PES, Pescadillo homolog, Plasmodium falciparum [Q8IIS5]

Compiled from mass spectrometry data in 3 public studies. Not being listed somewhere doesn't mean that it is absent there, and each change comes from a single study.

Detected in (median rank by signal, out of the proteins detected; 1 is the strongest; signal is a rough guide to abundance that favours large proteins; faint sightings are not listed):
- asexual blood stage (Plasmodium falciparum with Homo sapiens): rank 1200 of 5900 (1 study)
- cultured cells: rank 1400 of 3800 (2 studies, 800 to 1900)
- gametocytes: rank 1700 of 4300 (1 study)

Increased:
- GID2 knockout vs wild type — Plasmodium falciparum parasites in cultured human red blood cells, whole cell lysate — 1.8x (n=5)